Title: Streptomyces coelicolor SCO4118 (TetR-family transcriptional regulator)

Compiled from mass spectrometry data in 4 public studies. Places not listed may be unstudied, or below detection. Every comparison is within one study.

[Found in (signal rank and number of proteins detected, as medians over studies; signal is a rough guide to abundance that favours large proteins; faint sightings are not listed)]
• cultured cells: #890 of 1900 (4 studies, 760 to 1200)

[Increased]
• strain 2H1A vs wild type [Streptomyces coelicolor colonies grown on SFM agar]: 1.8× (n=3)
• strain 2H1I vs wild type [Streptomyces coelicolor colonies grown on SFM agar]: 1.8× (n=3)
• strain 8H1B vs wild type [Streptomyces coelicolor colonies grown on SFM agar]: 1.6× (n=3)
• strain 9H1B vs wild type [Streptomyces coelicolor colonies grown on SFM agar]: 1.8× (n=3)
• atrA overexpression vs empty vector, both in scbA deletion strain, 27 h [Streptomyces coelicolor A3(2) scbA deletion strains grown on solid 79NG medium]: 26× (n=3)